**Oryza sativa Os03g0577000 – 30S ribosomal protein S3, chloroplastic [A3AJT6]**

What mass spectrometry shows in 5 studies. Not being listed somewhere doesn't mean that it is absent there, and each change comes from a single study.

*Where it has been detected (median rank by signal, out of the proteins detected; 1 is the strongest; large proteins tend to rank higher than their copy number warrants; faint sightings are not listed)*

  seed | #220 of 6000 (1 study)
  leaf | #270 of 7800 (3 studies, 220 to 750)
  seedling | #280 of 4200 (1 study)

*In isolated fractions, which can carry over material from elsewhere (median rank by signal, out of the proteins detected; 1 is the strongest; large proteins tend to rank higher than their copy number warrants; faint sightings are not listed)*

  mature grain, starch granules | #180 of 1200 (1 study)

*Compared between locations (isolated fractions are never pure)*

  seed vs leaf — Oryza sativa — 2-fold higher (n=3)